# 5,6-DiHETrE

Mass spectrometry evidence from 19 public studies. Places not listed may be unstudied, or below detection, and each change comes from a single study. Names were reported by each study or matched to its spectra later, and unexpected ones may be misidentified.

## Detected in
- blood plasma (Homo sapiens): 7 studies
- blood serum (Mus musculus): 3 studies
- liver (Homo sapiens): 2 studies
- corpus luteum (Bos taurus): 1 study
- fruit (Eriobotrya japonica): 1 study
- umbilical cord blood plasma (Homo sapiens): 1 study
- feces (Homo sapiens): 1 study
- left lung (Macaca mulatta): 1 study
- right lung (Macaca mulatta): 1 study
- trachea (Macaca mulatta): 1 study
- adipose tissue (Mus musculus): 1 study
- liver (Mus musculus): 1 study
- blood plasma (Ovis aries): 1 study
- adipose tissue (Ovis aries): 1 study
- colon (Rattus norvegicus): 1 study
- blood plasma (Rattus norvegicus): 1 study

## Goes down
- blood plasma of male F344 Pirc rats | EPA-FFA vs control diet | 2.7× (n=7)
- blood plasma of male F344 Pirc rats | low-dose TP-252 vs control diet | 1.8× (n=7)
- blood plasma of male F344 Pirc rats | high-dose TP-252 vs control diet | 4.4× (n=7)
- blood plasma of male F344 Pirc rats | high-dose TP-252 plus naproxen vs control diet | 6.2× (n=7)
- tumor-adjacent normal colon of male F344 Pirc rats | EPA-FFA vs control diet | 3.9× (n=7)
- tumor-adjacent normal colon of male F344 Pirc rats | high-dose TP-252 plus naproxen vs control diet | 2.4× (n=7)